calcium/calmodulin-dependent protein kinase (camk2g1), Danio rerio

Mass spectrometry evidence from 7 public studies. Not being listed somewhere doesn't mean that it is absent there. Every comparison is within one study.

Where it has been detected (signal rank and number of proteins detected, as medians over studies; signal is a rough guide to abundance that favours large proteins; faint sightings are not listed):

- larval trunk	rank 700 of 5700 (1 study)
- eye	rank 530 of 2700 (1 study)
- telencephalon	rank 270 of 700 (1 study)
- PAC2 cells	rank 810 of 6400 (1 study)
- embryo	rank 1200 of 7700 (1 study)
- tectum and habenula	rank 420 of 720 (1 study)
- atrium	rank 1300 of 5300 (1 study)
- ventricle	rank 1700 of 5000 (1 study)
- sperm	rank 2300 of 4700 (1 study)

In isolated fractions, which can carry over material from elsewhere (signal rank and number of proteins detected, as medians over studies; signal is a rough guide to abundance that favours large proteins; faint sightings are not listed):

- retina photoreceptors, outer segments	rank 280 of 1000 (1 study)

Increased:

- day 28 (late stationary phase) vs day 4 (early exponential phase), in zebrafish PAC2 embryonic cell line cultured cells: 1.9x (n=3)
- day 18 (early stationary phase) vs day 7 (mid-exponential phase), in zebrafish PAC2 embryonic cell line cultured cells: 1.5x (n=3)